Proteins in unprocessed stimulated human whole saliva

Stimulated whole saliva was collected from healthy adult volunteers by chewing a piece of wax film, then pooled. This sample was only centrifuged to remove cell debris, with no filtration or heat treatment. Saliva of this kind is often used in the laboratory to coat surfaces with a salivary protein layer (pellicle) before microbial or cell adhesion assays.

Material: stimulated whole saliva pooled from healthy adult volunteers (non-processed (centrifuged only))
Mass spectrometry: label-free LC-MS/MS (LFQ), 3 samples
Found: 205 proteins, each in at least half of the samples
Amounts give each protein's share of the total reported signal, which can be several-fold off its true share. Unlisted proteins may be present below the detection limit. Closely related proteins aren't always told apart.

gene_name	share (ppm)	detected_in
AMY1A	190000	3/3
KRT4	100000	3/3
S100A8	74000	3/3
KRT13	52000	3/3
IGHA1	51000	3/3
KRT6A	48000	3/3
ANXA1	37000	3/3
DEFA1/DEFA3	37000	3/3
S100A9	34000	3/3
ALB	30000	3/3
CST1	25000	3/3
ACTG1	20000	3/3
CST4	20000	3/3
MUC5B	19000	3/3
LYZ	16000	3/3
STATH	13000	3/3
KRT16	13000	3/3
KRT5	12000	3/3
PIP	10000	3/3
HSPB1	8700	3/3
MUC7	8500	3/3
DMBT1	7900	3/3
HBB	7100	3/3
LTF	6400	3/3
SMR3B	6300	3/3
KRT76	5600	3/3
AZGP1	5400	3/3
LCN1/LCN1P1	4600	3/3
DSP	4400	3/3
KRT6C	4000	3/3
PPIA	4000	3/3
HBA1	3800	3/3
CRNN	3400	3/3
KRT14/KRT17	3400	3/3
H2BC12/H2BC11/H2BC12L/…	3300	3/3
TGM3	3300	3/3
CA6	3200	3/3
PIGR	3100	3/3
CST2	3100	3/3
LPO	2800	3/3
BPIFB2	2800	3/3
GSTP1	2700	3/3
SFN	2500	3/3
KRT78	2500	3/3
IGKC	2500	3/3
FABP5	2300	3/3
JCHAIN	2200	3/3
PKP1	2200	3/3
MPO	1900	3/3
JUP	1900	3/3
PPL	1900	3/3
PRDX1	1700	3/3
GAPDH	1700	3/3
PRB1	1600	3/3
H4C1	1500	3/3
LEG1	1500	3/3
ANXA2/ANXA2P2	1400	3/3
BPIFA2	1300	3/3
DSG3	1300	3/3
H2AC18/H2AC20/H2AC11/…	1300	3/3
KRT10	1200	3/3
H3C1/H3-3A/H3C15/…	1200	3/3
ACTB/ACTG2	1200	3/3
IGLC2/IGLC3/IGLC6	1200	3/3
ELANE	1200	3/3
PGK1	1100	3/3
S100A14	1000	3/3
IGHV3-9/IGHV3-20/IGHV3-13	1000	3/3
SERPINB1	1000	3/3
TUBB4B/TUBB4A	1000	3/3
IL1RN	980	3/3
CSTB	980	3/3
IGHG1	960	3/3
ACTN4	950	3/3
TKT	930	3/3
PRB4	930	3/3
PFN1	920	3/3
KRT84	920	3/3
ALDOA	890	3/3
CTSG	880	3/3
HSPA1A/HSPA1B	810	3/3
CST3	740	3/3
S100A7/S100A7A	740	3/3
AMY2B	730	3/3
TPI1	700	3/3
TF	620	3/3
SLPI	610	3/3
AHNAK	600	3/3
EZR	580	3/3
A2ML1	580	3/3
LDHA	570	3/3
EVPL	560	3/3
IGHG2	560	3/3
ENO1	540	3/3
MMP9	500	3/3
VIM	470	3/3
HTN1	470	3/3
CAP1	460	3/3
TXN	450	3/3
KRT36	450	3/3
HSPA8	440	3/3
LCP1	430	3/3
CFL1	390	3/3
ERO1A	380	3/3
KLK1	380	3/3
KRT3	380	3/3
PGAM1/PGAM4	380	3/3
KRT9	350	3/3
MYH9	340	3/3
KRT77	340	3/3
TPM3/TPM2	340	3/3
EEF2	320	3/3
CST5	310	3/3
GPI	290	3/3
ANXA3	280	3/3
AZU1	270	3/3
IGHA2	270	2/3
ARHGDIB	260	3/3
EEF1A1/EEF1A1P5/EEF1A2	260	3/3
IGHM	260	3/3
CLIC1	260	3/3
HP	260	3/3
TALDO1	250	3/3
PKM	250	3/3
KRT15	230	3/3
DSG1	230	3/3
PRTN3	220	3/3
LMNA	220	3/3
EIF4A2/EIF4A1	220	3/3
ECM1	220	3/3
SERPINB3/SERPINB4	210	3/3
GBP6	210	3/3
BPIFB1	210	3/3
HSPA5	210	3/3
EEF1G	200	3/3
CRISP3	190	3/3
FGB	190	3/3
TAGLN2	180	3/3
ZG16B	180	3/3
YWHAZ	180	3/3
GDI1/GDI2	170	3/3
KRT2	170	3/3
SPINK5	160	3/3
MIF	160	3/3
SERPINB5	150	3/3
TGM1	150	3/3
CRYAB	150	3/3
GSN	150	3/3
CAPG	150	3/3
ALDH3A1	150	3/3
PGD	140	3/3
TMPRSS11B	140	3/3
ATP5F1B	140	3/3
IGHV3-49	130	3/3
DSC2	130	3/3
SCEL	130	3/3
UBA1	130	3/3
RAB10/RAB15/RAB8A/…	130	3/3
ADH7	120	3/3
CLTC	120	3/3
APOA1	110	2/3
UBC/UBB/RPS27A	110	3/3
POF1B	110	3/3
IGKV3D-11/IGKV3-11	110	3/3
PDCD6IP	110	3/3
CALML3	100	2/3
PRDX5	96	3/3
NIBAN2	95	3/3
APRT	93	3/3
IGLL5/IGLC1	93	3/3
VCP	90	3/3
RPL7	86	3/3
KPNB1	86	3/3
PPIB	85	3/3
LGALS3BP	85	2/3
VAT1	84	3/3
VDAC2	82	2/3
A2M	81	3/3
PKP3	75	3/3
CAPZB	69	3/3
PGLS	67	3/3
S100A12	65	2/3
MDH1	64	3/3
IL36A	60	2/3
COX5A	55	3/3
HPX	55	2/3
LTA4H	49	2/3
RPS19	47	3/3
VTN	46	3/3
TMPRSS11E	46	3/3
TMPRSS11D	41	3/3
TLN1/TLN2	40	3/3
HNRNPM	39	2/3
CES2	37	2/3
GC	35	2/3
DBNL	32	2/3
S100A11	30	2/3
IVL	28	2/3
CBR3/CBR1	27	2/3
CP	25	2/3
MDH2	22	3/3
APOH	22	2/3
DLST	19	2/3
HSD17B4	18	2/3
RPS5	17	2/3

Values are each protein's share of the total protein signal in the sample, not absolute amounts. Secreted salivary proteins dominate the list: alpha-amylase, secretory IgA, cystatins, statherin, mucins MUC5B and MUC7, lysozyme and prolactin-inducible protein. Alongside them are proteins from cells shed into the mouth, including the oral mucosal keratins KRT4 and KRT13 and neutrophil proteins such as S100A8, S100A9, defensin 1 and myeloperoxidase. Hemoglobin and albumin point to small amounts of blood and plasma leakage.